**Gallus gallus CAT Catalase**

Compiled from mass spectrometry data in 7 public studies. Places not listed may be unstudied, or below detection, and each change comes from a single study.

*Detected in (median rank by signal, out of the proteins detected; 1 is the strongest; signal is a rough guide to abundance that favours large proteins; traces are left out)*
  liver: no. 120 of 3300 (2 studies, 23 to 220)
  skeletal muscle: no. 150 of 1000 (1 study)
  brain: no. 780 of 6300 (1 study)
  bursa of Fabricius (Gallus gallus with Reticuloendotheliosis virus): no. 800 of 5600 (1 study)
  midbrain: no. 840 of 5800 (1 study)
  DT40 cells: no. 2100 of 6100 (1 study)

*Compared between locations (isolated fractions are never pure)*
  Gallus gallus embryo cells | migrasomes (trypsin) vs cell body | 3-fold higher (n=2)